accC (Acetyl CoA carboxylase, biotin carboxylase subunit) in Yersinia pestis

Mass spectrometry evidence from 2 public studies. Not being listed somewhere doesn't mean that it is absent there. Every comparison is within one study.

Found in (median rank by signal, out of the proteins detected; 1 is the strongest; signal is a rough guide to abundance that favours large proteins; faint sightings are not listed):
* cultured cells; rank 330 of 1600 (1 study)
* flea proventriculus (Yersinia pestis with Xenopsylla cheopis); rank 400 of 1300 (1 study)

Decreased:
* hdfR deletion vs wild type, grown at 21 °C — Yersinia pestis KIM10+ grown in LB broth at 21 °C to mid-exponential phase — 1.5x (n=5)
* hdfR deletion vs wild type, grown at 37 °C — Yersinia pestis KIM10+ grown in LB broth at 37 °C to mid-exponential phase — 1.5x (n=5)